Aedes aegypti 5569945 (Bleomycin hydrolase)

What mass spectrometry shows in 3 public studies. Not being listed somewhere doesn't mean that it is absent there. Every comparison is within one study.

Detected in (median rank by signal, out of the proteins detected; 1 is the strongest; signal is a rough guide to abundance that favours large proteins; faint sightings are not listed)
- testis (Aedes aegypti with Wolbachia pipientis): #340 of 2400 (1 study)
- embryo (Aedes aegypti with Wolbachia pipientis): #320 of 1000 (1 study)
- midgut: #680 of 2900 (1 study)
- Aag-2 cells: #520 of 1400 (1 study)
- Aag-2 cells (Aedes aegypti with Chikungunya virus): #500 of 1300 (1 study)